Title: PI31 – Proteasome inhibitor PI31 subunit in Drosophila melanogaster

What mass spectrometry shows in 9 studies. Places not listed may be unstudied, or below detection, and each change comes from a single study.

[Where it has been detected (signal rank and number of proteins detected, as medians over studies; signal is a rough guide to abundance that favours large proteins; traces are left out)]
  testis	rank 730 of 5700 (1 study)
  S2R+ cells	rank 880 of 4200 (1 study)
  preblastoderm embryo extract	rank 1200 of 2500 (1 study)
  larva	rank 2400 of 5100 (2 studies, 2000 to 2800)
  prepupa	rank 2900 of 6900 (1 study)
  head	rank 2600 of 5300 (3 studies, 2400 to 3800)

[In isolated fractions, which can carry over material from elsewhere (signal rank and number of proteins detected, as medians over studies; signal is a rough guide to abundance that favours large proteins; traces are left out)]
  S2 cells, lipid droplets	rank 580 of 4100 (1 study)